**Urinary proteome of mice after 19 days of IL-33 administration versus PBS controls**

Urine was collected on day 19 from mice given repeated IL-33 or PBS. IL-33 activates group 2 innate lymphoid cells to produce IL-5 and type 2 cytokines, which recruit eosinophils and alternatively activate macrophages. Prolonged dosing in this model causes pulmonary arterial hypertrophy and raised right ventricular pressure.

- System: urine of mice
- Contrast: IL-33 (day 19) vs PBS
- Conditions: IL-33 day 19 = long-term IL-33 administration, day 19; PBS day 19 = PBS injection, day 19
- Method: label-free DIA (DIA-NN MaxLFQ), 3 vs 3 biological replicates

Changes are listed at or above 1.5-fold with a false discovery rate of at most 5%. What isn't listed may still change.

Of 298 proteins compared, 9 were higher and 2 lower in “IL-33 day 19” than in “PBS day 19”.

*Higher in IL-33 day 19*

| id | name | fold | same direction in |
| --- | --- | --- | --- |
| Chia | Acidic mammalian chitinase | 23-fold | 2/2 |
| Ear1 | Eosinophil cationic protein 1 | 11-fold | 3/3 |
| Retnla | Resistin-like alpha | 10-fold | 3/3 |
| P01662 | Ig kappa chain V-III region ABPC 22/PC 9245 | 2.7-fold | 3/3 |
| Pgls | 6-phosphogluconolactonase | 2.4-fold | 3/3 |
| Sh3bgrl3 | SH3 domain-binding glutamic acid-rich-like protein 3 | 2.3-fold | 3/3 |
| Glycam1 | Glycosylation-dependent cell adhesion molecule 1 | 2.1-fold | 3/3 |
| Atox1 | Copper transport protein ATOX1 | 2-fold | 3/3 |
| Cd44 | CD44 antigen | 1.7-fold | 3/3 |

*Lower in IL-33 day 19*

| gene name | name | fold | same direction in |
| --- | --- | --- | --- |
| Ggt1 | Glutathione hydrolase 1 proenzyme | 1.8-fold | 3/3 |
| Ctse | Cathepsin E | 1.6-fold | 3/3 |

Acidic mammalian chitinase, eosinophil cationic protein 1 and resistin-like alpha (RELMα) all rise in IL-33-treated urine. All three are hallmark products of type 2 inflammation, and RELMα has been linked to pulmonary hypertension. The urine of male mice also carries secretions from the accessory sex glands, which can vary between animals.